Vitis vinifera GS1-1 – Glutamine synthetase cytosolic isozyme 1

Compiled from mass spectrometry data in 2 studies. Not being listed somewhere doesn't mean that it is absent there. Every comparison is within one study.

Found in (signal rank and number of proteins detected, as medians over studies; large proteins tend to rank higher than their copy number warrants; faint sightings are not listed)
young leaf	#14 of 2400 (1 study)
young leaf (Vitis vinifera with Grapevine red blotch virus)	#15 of 2400 (1 study)
leaf petiole (Vitis vinifera with Grapevine red blotch virus)	#32 of 4000 (1 study)
leaf (Vitis vinifera with Grapevine red blotch virus)	#37 of 3000 (1 study)
leaf petiole	#45 of 3900 (1 study)
leaf	#39 of 2900 (1 study)
berry skin (Vitis vinifera with Vitis labrusca)	#73 of 820 (1 study)
berry skin (Vitis vinifera with Vitis berlandieri with Vitis riparia)	#110 of 1000 (1 study)
berry skin	#120 of 1000 (1 study)